## ATP-dependent Zn protease (NCU05160) in Neurospora crassa [Q7S8H3]

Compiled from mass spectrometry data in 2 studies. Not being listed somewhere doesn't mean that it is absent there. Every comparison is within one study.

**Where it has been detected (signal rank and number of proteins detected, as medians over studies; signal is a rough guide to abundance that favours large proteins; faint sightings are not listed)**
- cultured cells | no. 820 of 3600 (1 study)
- mycelium | no. 860 of 3600 (1 study)
- conidia | no. 1400 of 3600 (1 study)